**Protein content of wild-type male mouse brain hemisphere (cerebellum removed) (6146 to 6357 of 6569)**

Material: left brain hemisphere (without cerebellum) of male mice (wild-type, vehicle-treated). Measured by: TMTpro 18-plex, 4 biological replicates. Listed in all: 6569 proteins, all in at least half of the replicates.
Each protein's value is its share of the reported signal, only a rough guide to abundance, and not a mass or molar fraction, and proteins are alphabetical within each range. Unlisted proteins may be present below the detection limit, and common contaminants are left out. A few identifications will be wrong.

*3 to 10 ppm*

• 4933434E20Rik
• Abcc5
• Adam9
• Agbl4
• Ajap1
• Akt2
• Ankrd11
• Ano3
• Arhgap6
• Atrnl1
• B3glct
• Bcl7b
• C3
• Ca10
• Cacna1g
• Capg
• Carmil3
• Cartpt
• Cc2d2a
• Ccnt2
• Cdk13
• Cenpa
• Cep131
• Cir1
• Cldn12
• Cnnm4
• Dchs1
• Dda1
• Dis3l
• Dlg5
• Dpf1
• Dpy19l1
• Drp2
• Ece1
• Enc1
• Ercc2
• Ercc4
• F11r
• Fam110b
• Fars2
• Fat3
• Fbxl15
• Fbxo38
• Fmnl3
• Fnip1
• Gas2
• Gorab
• Gpn1
• Gpr155
• Gpr52
• Gprin2
• Grin2d
• Grk5
• Heca
• Ints4
• Iws1
• Kat6b
• Kctd2
• Kdm3b
• Las1l
• Leng1
• Lpar1
• Man1a2
• Map3k9
• Mapk14
• Mapkap1
• Mbnl1
• Mdm1
• Mdn1
• Meak7
• Med15
• Mmp17
• Mrm1
• Mrps14
• Msrb3
• Mtcl2
• Mturn
• Mvb12b
• Ncbp3
• Ndufaf6
• Necab3
• Nectin2
• Nek4
• Nelfe
• Nfic
• Nfkbib
• Nfx1
• Niban1
• Nkrf
• Noa1
• Nos3
• Nrde2
• Optn
• Orai2
• Osbpl3
• Otof
• Papola
• Papss2
• Pcdhgc3
• Pde4dip
• Pdlim2
• Pdzd2
• Phf6
• Phip
• Plcd3
• Plekhg1
• Plekhm2
• Plekhm3
• Polr2l
• Ppp1r3g
• Ppp4c
• Prr18
• Pus7
• Pxk
• Qpct
• Rasd2
• Rbm42
• Rere
• Rims4
• Ring1
• Rlim
• Rnd2
• Rnf150
• Rnf157
• Rpp25
• Rrp9
• Rsrc1
• Rtf2
• Samd4b
• Scap
• Sec61a2
• Sema6a
• Sema6d
• Senp3
• Sgsm2
• Slc18a3
• Slc25a53
• Slc6a8
• Slco1a4/Slco1a6
• Smc5
• Smg6
• Smn1
• Snrpe
• Sox6
• Spry3
• Srek1
• Ssx2ip
• Stac2
• Stn1
• Syf2
• Tapbp
• Tdrp
• Thra
• Tle3
• Tmem38b
• Tmem44
• Tnk2
• Tor1b
• Tox3/Tox/Tox4
• Trak2
• Tsc22d3
• Unc5b
• Urgcp
• Ush1c
• Usp13
• Usp6nl
• Vstm2b
• Wdr35
• Wwp2
• Yipf6
• Zbtb7a
• Zfand1
• Znf219
• Znrf2

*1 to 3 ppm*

• Akr1b7
• Ascc2
• Cd1d2/Cd1d1
• Cfap20
• Csl
• Daxx
• Ddx20
• Dixdc1
• Dnajc21
• Dnttip1
• Dpm3
• Gng10/Dnajc25
• Golt1b
• Gpat4
• Gpr17
• Gtf3c5
• Irs1
• Lamc3
• Larp4
• Mrpl52
• Nosip
• Paqr9
• Pom121
• Pou3f2/Pou3f1/Pou3f3/…
• Prr15
• Ptpro
• Rai1
• Rbl2
• Rc3h1
• Srsf12
• Srsf9
• Top3b
• Tor1aip2
• Tox2
• Usp34
• Yrdc
• Zdhhc18
• Zfp941